# yojN – Uncharacterized protein YojN, Bacillus subtilis

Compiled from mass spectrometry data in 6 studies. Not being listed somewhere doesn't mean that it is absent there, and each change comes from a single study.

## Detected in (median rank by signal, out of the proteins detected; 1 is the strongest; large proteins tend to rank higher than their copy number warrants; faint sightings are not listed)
cultured cells — #740 of 1800 (4 studies, 580 to 1400)
pellicle biofilm — #1100 of 2500 (1 study)
spores — #1000 of 1800 (1 study)

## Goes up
60 min at 54 °C vs before heat shock, ymcA deletion — Bacillus subtilis cultures grown in LB medium at 37 °C — 2.3x (n=3)

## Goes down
32 h vs 8 h of biofilm growth — pellicle biofilm of Bacillus subtilis NCIB 3610 — 1.7x (n=3)